## SCFD2 Sec1 family domain-containing protein 2, Homo sapiens [Q8WU76] (entries 1 to 217 of 434)

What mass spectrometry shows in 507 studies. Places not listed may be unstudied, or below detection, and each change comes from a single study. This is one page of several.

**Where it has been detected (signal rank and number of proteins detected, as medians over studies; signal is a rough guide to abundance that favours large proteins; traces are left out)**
• articular chondrocytes  #690 of 7200 (1 study)
• PEO1 cells  #720 of 6300 (1 study)
• OV231 cells  #790 of 7200 (1 study)
• iPSC-derived dopaminergic neurons  #1400 of 8800 (1 study)
• OV81.2 cells  #1500 of 7200 (1 study)
• pelvis bone marrow  #1400 of 5500 (1 study)
• iPSC-derived endothelial cells  #1500 of 6700 (1 study)
• vertebra bone marrow  #1600 of 5400 (1 study)
• meibomian gland carcinoma cells  #1300 of 3800 (1 study)
• epidermis of skin equivalent  #1400 of 3700 (1 study)
• NUGC-4 cells  #1200 of 2300 (1 study)
• fibroblasts (Homo sapiens with Human betaherpesvirus 5)  #2100 of 6900 (1 study)
• SK-BR-3 cells  #1900 of 5600 (1 study)
• HMy2.C1R cells  #2200 of 7700 (1 study)
• limbal epithelial stem cells  #1700 of 4100 (1 study)
• D283 Med cells  #2600 of 9600 (1 study)
• HFE145 cells  #1300 of 2400 (1 study)
• HBLAK cells  #1300 of 2400 (1 study)
• N/TERT-1 keratinocytes  #2300 of 6900 (1 study)
• NCI-H660 cells  #2700 of 9500 (1 study)
• synovial fibroblasts  #2100 of 6000 (1 study)
• blood  #1600 of 3400 (1 study)
• MRC-5 cells  #2100 of 5900 (1 study)
• MRC-5 cells (Homo sapiens with Simian adenovirus Y25 with Severe acute respiratory syndrome coronavirus 2)  #2200 of 5900 (1 study)
• liver spheroids  #2200 of 5900 (1 study)
• bone marrow mesenchymal stromal cells  #2200 of 5800 (1 study)
• 1BR3-hTERT cells  #2500 of 7400 (1 study)
• cancer-associated fibroblasts  #2400 of 6700 (2 studies, 1900 to 2800)
• OVCAR-3 cells  #2700 of 8700 (2 studies, 900 to 4500)
• fibroblasts (Homo sapiens with human cytomegalovirus)  #2300 of 6600 (1 study)
• bone marrow stromal stem cells  #1800 of 3700 (1 study)
• lentoid bodies  #2800 of 8700 (1 study)
• granulosa cells  #2000 of 4600 (3 studies, 1400 to 3000)
• RH36 cells  #2000 of 4300 (1 study)
• skull bone marrow  #2000 of 4300 (1 study)
• skin organoid epidermis  #2600 of 7100 (1 study)
• PSN1 cells  #3000 of 8900 (1 study)
• head and neck squamous cell carcinoma tumor  #3000 of 9200 (1 study)
• RT-112 cells  #1600 of 2600 (1 study)
• renal proximal tubular epithelial cells  #2700 of 7500 (1 study)
• iPSC-derived macrophages  #3000 of 9100 (1 study)
• TT cells  #2900 of 8100 (1 study)
• NCI-H23 cells  #2300 of 5400 (2 studies, 930 to 3800)
• HL-60 cells  #2400 of 5500 (4 studies, 1800 to 3400)
• 1321N1 cells  #3300 of 11000 (1 study)
• skin tumor  #2600 of 6500 (1 study)
• renal proximal tubular epithelial cells (Homo sapiens with BK polyomavirus)  #2800 of 7500 (1 study)
• AML blasts  #2500 of 5800 (2 studies, 1900 to 3100)
• SU.86.86 cells  #2900 of 7900 (1 study)
• colorectal cancer organoids  #2600 of 6400 (1 study)
• bone marrow mesenchymal stem cells  #2400 of 5500 (2 studies, 1200 to 3700)
• brain  #2600 of 6300 (1 study)
• substantia nigra  #2300 of 5000 (2 studies, 1200 to 3500)
• SCaBER cells  #2400 of 5400 (1 study)
• MDA-MB-231-LM2 cells  #2500 of 5600 (1 study)
• prostate tumor orthograft (Homo sapiens with Mus musculus)  #1800 of 3100 (1 study)
• acute myeloid leukemia cells  #2200 of 4300 (1 study)
• BT-474 cells  #2900 of 7700 (2 studies, 1600 to 4200)
• COR-L24 cells  #3100 of 8500 (1 study)
• HFF cells infected with parasites (Toxoplasma gondii with Homo sapiens)  #2100 of 4000 (1 study)
• LNCaP cells  #3000 of 7600 (2 studies, 2400 to 3600)
• fibroblasts  #2900 of 7300 (3 studies, 2300 to 3500)
• hTERT RPE-1 cells  #3000 of 7800 (2 studies, 2700 to 3400)
• urothelial cells  #3000 of 7500 (1 study)
• cancer cell lines  #2800 of 6600 (1 study)
• differentiated neural progenitor cells  #2700 of 5900 (1 study)
• Kasumi-1 cells  #2500 of 5200 (2 studies, 1900 to 3100)
• HPAC cells  #2700 of 6100 (1 study)
• iPSC-derived midbrain progenitor cells  #2800 of 6700 (1 study)
• PC-3 cells  #2900 of 6900 (7 studies, 2500 to 4700)
• urothelial cells (Homo sapiens with BK polyomavirus)  #3000 of 7500 (1 study)
• organotypic epidermis  #2900 of 6700 (1 study)
• glioblastoma cells  #3000 of 7200 (3 studies, 2600 to 4700)
• dermal fibroblasts  #2700 of 5700 (8 studies, middle half 2100 to 3600)
• pelvis  #2600 of 5400 (1 study)
• pancreas  #2800 of 6200 (3 studies, 1600 to 3900)
• HT-1080 cells  #3200 of 8200 (3 studies, 3000 to 3500)
• SaOS-2 cells  #2600 of 5400 (2 studies, 2300 to 3000)
• Tig120 fibroblasts  #2100 of 3500 (1 study)
• Huh7 cells  #3200 of 7900 (6 studies, 2400 to 5600)
• hepatic stellate cells  #2900 of 6400 (1 study)
• proximal tubular epithelial cells  #2900 of 6400 (1 study)
• foreskin fibroblasts  #3400 of 9000 (1 study)
• ME-1 cells  #2700 of 5800 (1 study)
• MCF10A cells  #3100 of 7200 (5 studies, 2200 to 3700)
• adipocytes  #2200 of 3700 (2 studies, 1700 to 2700)
• valve interstitial cells  #3200 of 7600 (1 study)
• Calu-3 cells  #3100 of 7400 (2 studies, 2600 to 3700)
• A549-ACE2 cells  #2700 of 5700 (1 study)
• placenta barrier model  #3100 of 7000 (1 study)
• left ventricle  #3000 of 6700 (2 studies, 2500 to 3400)
• Huh7 cells (Homo sapiens with Severe acute respiratory syndrome coronavirus 2)  #3200 of 7600 (1 study)
• skeletal muscle myotubes  #2100 of 3400 (2 studies, 2100 to 2200)
• craniopharyngioma  #2200 of 3600 (1 study)
• T47D cells  #2900 of 6200 (2 studies, 2200 to 3600)
• CD8+ CAR-T cells  #2900 of 6400 (1 study)
• LS180 cells  #3900 of 11000 (1 study)
• pericytes  #3000 of 6500 (1 study)
• cholangiocytes  #3200 of 7500 (1 study)
• astrocytes  #2800 of 5600 (1 study)
• exocrine pancreas  #2800 of 5800 (2 studies, 2500 to 3100)
• iPSC-derived neuronal cells  #3300 of 7600 (1 study)
• paraganglioma  #2200 of 3500 (1 study)
• pancreatic islets  #2900 of 5800 (2 studies, 2800 to 2900)
• Calu-3 cells (Homo sapiens with Severe acute respiratory syndrome coronavirus 2)  #3300 of 7500 (2 studies, 2800 to 3700)
• Huh7 cells (Homo sapiens with MERS coronavirus)  #3100 of 6900 (1 study)
• RD cells  #3300 of 7700 (2 studies, 3000 to 3600)
• LPS141 cells  #3400 of 8200 (1 study)
• GSC456 glioblastoma stem cells  #3100 of 7000 (1 study)
• pancreatic neuroendocrine neoplasm  #3200 of 7000 (1 study)
• K562 cells  #3000 of 6200 (17 studies, middle half 2300 to 3600)
• HepG2 cells  #3300 of 7700 (13 studies, middle half 3100 to 3900)
• anterior lens capsule  #2800 of 5500 (1 study)
• CD4+ CAR-T cells  #2700 of 5100 (1 study)
• blood platelets  #2300 of 3700 (2 studies, 2200 to 2400)
• SW1463 cells  #3600 of 8600 (1 study)
• IMR-90 cells  #3300 of 7500 (1 study)
• skeletal muscle  #2600 of 4700 (3 studies, 1300 to 2700)
• Huh7 cells (Homo sapiens with SARS coronavirus)  #3100 of 6500 (1 study)
• T cells  #2600 of 4400 (1 study)
• endothelial colony forming cells  #3500 of 8300 (1 study)
• A549 cells (Homo sapiens with Human adenovirus C serotype 5)  #2900 of 5600 (1 study)
• heart left ventricle  #3200 of 6800 (2 studies, 2800 to 3600)
• hepatocytes  #2800 of 5100 (1 study)
• CD4+ T cells  #3400 of 7700 (2 studies, 3100 to 3800)
• HFFF-TERT fibroblasts (Homo sapiens with human cytomegalovirus)  #3000 of 5800 (1 study)
• sperm  #2800 of 5000 (4 studies, 2100 to 3500)
• LM2 cells  #3400 of 7400 (1 study)
• HMC3 cells  #3500 of 8100 (2 studies, 3500 to 3600)
• MCF7 and T47D cells  #3400 of 7400 (1 study)
• colon goblet cells  #3200 of 6800 (1 study)
• kidney tubular epithelial cells  #3800 of 9200 (1 study)
• A549-ACE2 cells (Homo sapiens with Severe acute respiratory syndrome-related coronavirus)  #3000 of 5700 (1 study)
• liver  #3000 of 5600 (7 studies, 2700 to 4300)
• frontal cortex  #3000 of 5500 (2 studies, 2900 to 3000)
• NALM-6 cells  #3600 of 8100 (1 study)
• prostate cancer cells  #3600 of 8400 (2 studies, 3200 to 4100)
• mesenchymal stem cells  #3300 of 6900 (2 studies, 3000 to 3700)
• HSMM-C3 cells  #2600 of 4100 (1 study)
• cultured adipocytes  #3100 of 6000 (1 study)
• vertebra  #3100 of 5700 (1 study)
• DAOY cells  #3400 of 7000 (1 study)
• Merkel cell carcinoma xenograft tumor (Homo sapiens with Mus musculus)  #4200 of 11000 (1 study)
• NCI-H1975 cells  #3600 of 7900 (1 study)
• coronary artery smooth muscle cells  #2500 of 3800 (1 study)
• jejunal enterocytes  #3200 of 6200 (1 study)
• astrocytes (Homo sapiens with Severe acute respiratory syndrome coronavirus 2)  #3000 of 5600 (1 study)
• astrocytes (Homo sapiens with Human immunodeficiency virus 1 with Severe acute respiratory syndrome coronavirus 2)  #3000 of 5600 (1 study)
• NB1 cells  #3700 of 8300 (2 studies, 3300 to 4100)
• Jurkat cells  #3400 of 7000 (10 studies, middle half 2800 to 3600)
• glioma stem cells  #3400 of 7000 (3 studies, 2000 to 3900)
• cerebral cortex  #3200 of 6100 (2 studies, 2000 to 4400)
• induced neurons  #3800 of 8700 (2 studies, 3700 to 4000)
• iPSC-derived cardiomyocytes  #3300 of 6400 (4 studies, 2300 to 4300)
• SK-MEL-147 cells  #3700 of 8000 (1 study)
• HFF-1 cells  #3500 of 7200 (2 studies, 2700 to 4300)
• dental pulp stem cells  #2700 of 4400 (1 study)
• BJ-5ta cells  #3300 of 6400 (1 study)
• KGN cells  #2600 of 4100 (1 study)
• peripheral blood leukemia cells  #3100 of 5600 (3 studies, 2700 to 3700)
• fibroblasts (Homo sapiens with Murine respirovirus)  #3500 of 7300 (1 study)
• pericytes (Homo sapiens with Human immunodeficiency virus 1 with Severe acute respiratory syndrome coronavirus 2)  #3300 of 6500 (1 study)
• medulloblastoma tumor  #3800 of 8300 (1 study)
• HEL92.1.7 cells  #3200 of 5800 (1 study)
• LS1034 cells  #3700 of 7900 (1 study)
• MM.1S cells  #3300 of 6400 (6 studies, 1800 to 4000)
• adrenal gland  #3300 of 6300 (1 study)
• cerebral organoids  #3400 of 6800 (5 studies, 2800 to 4800)
• lung  #4100 of 9800 (2 studies)
• 293T cells  #3600 of 7600 (1 study)
• MOLM-13 cells  #3600 of 7600 (2 studies, 3600 to 3700)
• SUM159PT cells  #3300 of 6400 (3 studies, 2000 to 4200)
• DKFZ-BT66 cells  #3200 of 5700 (1 study)
• HFF-1 cells (Homo sapiens with Human betaherpesvirus 5)  #3000 of 5100 (1 study)
• pericytes (Homo sapiens with Severe acute respiratory syndrome coronavirus 2)  #3400 of 6500 (1 study)
• MIA PaCa-2 cells  #3500 of 6800 (5 studies, 3000 to 3500)
• BT-20 cells  #3800 of 8100 (1 study)
• 293T cells (Homo sapiens with Severe acute respiratory syndrome coronavirus 2)  #3600 of 7600 (1 study)
• dentate gyrus  #2900 of 4900 (1 study)
• iPSC-derived neural cells  #3800 of 8300 (1 study)
• peripheral blood mononuclear cells  #3300 of 6100 (4 studies, 1900 to 4300)
• BLM cells  #3700 of 7700 (1 study)
• A431 cells  #3800 of 8000 (2 studies, 3700 to 3800)
• A549-ACE2 cells (Homo sapiens with Severe acute respiratory syndrome coronavirus 2)  #3200 of 5700 (1 study)
• brain microvascular endothelial cells  #3000 of 4900 (3 studies, 2600 to 3500)
• MEG-01 cells  #3600 of 7300 (2 studies, 3000 to 4300)
• skull  #3100 of 5100 (1 study)
• MDA-MB-468 cells  #3900 of 8200 (2 studies, 2600 to 5200)
• medulloblastoma  #3800 of 7700 (2 studies, 3700 to 3800)
• KYSE-270 cells  #3900 of 8300 (1 study)
• kidney  #2800 of 4200 (2 studies, 2500 to 3100)
• TIG-3 cells  #3500 of 6700 (1 study)
• osteoblasts  #3600 of 7100 (1 study)
• SW480 cells  #3900 of 7900 (5 studies, 2800 to 5500)
• leukemic stem/progenitor cells  #3800 of 7800 (1 study)
• umbilical vein endothelial cells  #3300 of 5900 (3 studies, 3300 to 3900)
• H460 cells  #3500 of 6500 (1 study)
• ovarian tumor  #3800 of 7700 (2 studies, 3500 to 4100)
• PANC-1 cells  #3900 of 7800 (3 studies, 3400 to 4400)
• prostate cancer organoids  #3700 of 7100 (1 study)
• SET-2 cells  #3400 of 5900 (1 study)
• blood outgrowth endothelial cells  #4000 of 8300 (1 study)
• SK-MEL-28 cells  #4600 of 11000 (1 study)
• lung microvascular endothelial cells  #3000 of 4600 (1 study)
• MOLT-4 cells  #3300 of 5600 (2 studies, 2700 to 3900)
• Panc 10.05 cells  #3300 of 5500 (1 study)
• iPSC-derived neurons  #3900 of 7500 (4 studies, 2800 to 4400)
• colon  #3400 of 5600 (2 studies, 2400 to 4300)
• breast tumor  #3000 of 4600 (1 study)
• diffuse intrinsic pontine glioma cells  #2900 of 4100 (1 study)
• patient-derived tumoroids  #3600 of 6600 (1 study)
• iPSC-derived cardiac cells  #3700 of 6800 (1 study)
• thoracic aorta  #3700 of 6800 (1 study)
• testis  #3400 of 5700 (1 study)
• perirhinal cortex  #3200 of 4900 (1 study)
• occipital artery  #2900 of 4200 (1 study)
• HUVEC  #3900 of 7500 (4 studies, 1800 to 4700)